Mapda, N6-Methyl-AMP deaminase in Mus musculus [Q80SY6]

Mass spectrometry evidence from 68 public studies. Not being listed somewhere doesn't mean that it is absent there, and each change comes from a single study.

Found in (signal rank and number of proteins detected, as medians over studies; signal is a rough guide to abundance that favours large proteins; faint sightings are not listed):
* mini-oocytes	rank 1600 of 6000 (1 study)
* posterior presomitic mesoderm	rank 1800 of 7800 (1 study)
* somites	rank 1900 of 7800 (1 study)
* anterior presomitic mesoderm	rank 2100 of 7800 (1 study)
* neural retina	rank 2100 of 6200 (2 studies, 1800 to 2400)
* retina	rank 2000 of 4600 (8 studies, middle half 1900 to 2200)
* quadriceps muscle	rank 2300 of 4200 (2 studies, 1600 to 2900)
* cortex	rank 3300 of 6700 (1 study)
* spinal cord stem cell cultures	rank 3500 of 7700 (1 study)
* hypothalamus	rank 3300 of 6300 (3 studies, 2900 to 4900)
* diaphragm	rank 3300 of 6100 (1 study)
* cortical cultures (Mus musculus with Human alphaherpesvirus 1)	rank 2800 of 4100 (1 study)
* soleus muscle	rank 3100 of 4900 (4 studies, 2600 to 3300)
* cortical cultures	rank 2900 of 4200 (1 study)
* neural progenitor cells	rank 3600 of 6300 (1 study)
* brown adipose tissue	rank 4100 of 7900 (1 study)
* subcutaneous adipose tissue	rank 4300 of 8700 (1 study)
* Th2 cells	rank 4000 of 7200 (1 study)
* visceral adipose tissue	rank 4400 of 8700 (1 study)
* cerebellum	rank 3900 of 6500 (2 studies, 3700 to 4200)
* iKras PDAC cells	rank 3500 of 5100 (1 study)
* liver	rank 4200 of 7200 (6 studies, 2600 to 6100)
* primary neurons	rank 4800 of 9200 (1 study)
* B16-F10 cells	rank 4400 of 7400 (1 study)
* neuroblastoma tumor	rank 4700 of 8200 (2 studies, 3500 to 5800)
* embryonic stem cells	rank 3900 of 5700 (3 studies, 3600 to 4900)
* pancreas	rank 4500 of 7400 (2 studies, 4200 to 4900)
* thymus	rank 4800 of 8000 (1 study)
* kidney	rank 4100 of 5900 (4 studies, 3600 to 6500)
* spermatogonia	rank 4600 of 7300 (1 study)
* spermatocytes	rank 4600 of 7000 (1 study)
* thalamus	rank 5200 of 8800 (1 study)
* pancreatic islets	rank 5300 of 8500 (2 studies, 4600 to 5900)
* cerebral cortex	rank 4800 of 7000 (3 studies, 4500 to 5800)
* brain	rank 5800 of 9400 (3 studies, 5200 to 6400)
* testis	rank 5700 of 8900 (2 studies, 4800 to 6600)
* cortical neurons	rank 5600 of 8600 (1 study)
* blood progenitor cells	rank 5600 of 8300 (1 study)
* Hepa 1-6 cells	rank 5400 of 7800 (1 study)
* spleen	rank 5900 of 8600 (2 studies, 5400 to 6300)
* glomeruli	rank 6600 of 9700 (1 study)

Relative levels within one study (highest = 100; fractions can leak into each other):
* fractions of neural stem cells: cytosol 100, whole 45

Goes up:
* Dot1l knockout vs wild type, in mouse CD8 T cells activated and expanded in culture for 8 days: 1.6-fold (n=4)
* 50 nM rapamycin (40 h) vs DMSO in Elp3 knockout cells, in mouse EPP2 pancreatic cancer cells with doxycycline-induced Cas9: 1.5-fold (n=5)
* beta-cell Vps41 knockout vs floxed control, in pancreatic islets of female mice: 1.8-fold (n=3)

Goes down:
* Myc knockout vs control, in splenic follicular B cells from mice, sorted and activated in culture with anti-IgM and IL-4 for 24 h: 1.5-fold (n=3)
* anti-CD40 + IL-4 (40 h) vs naive, in B cells purified from lymph nodes of adult C57BL/6 mice: 8.6-fold (n=3)
* 72 h of epiblast-like cell induction vs untreated, in mouse embryonic stem cells (E14TG2a) differentiated towards epiblast-like cells: 2-fold (n=4)
* epiblast-like stem cells (72 h) vs 2iL ground state, in mouse E14Tg2a embryonic stem cells: quantified only in 2iL ground state (n=3)
* 2iL to serum/LIF for 1 day vs 2iL, in mouse E14Tg2a embryonic stem cells: quantified only in 2iL ground state (n=3)
* 2iL to serum/LIF for 3 days vs 2iL, in mouse E14Tg2a embryonic stem cells: quantified only in 2iL ground state (n=3)
* 2iL to serum/LIF for 7 days vs 2iL, in mouse E14Tg2a embryonic stem cells: quantified only in 2iL ground state (n=3)
* 4 weeks vs 1 week of age, in kidney of C57BL/6J mice: 1.5-fold (n=10)
* liver-specific Lonp1 knockout vs wild type, in liver of mice: 1.7-fold (n=3)
* cerulein-induced acute pancreatitis vs sham, in pancreas of mice: 1.5-fold (n=6)

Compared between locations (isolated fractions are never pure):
* nucleus vs whole cell input, in mouse neural stem cells: quantified only in whole cell input (n=4)
* nucleus vs cytosol, in mouse neural stem cells: quantified only in cytosol (n=4)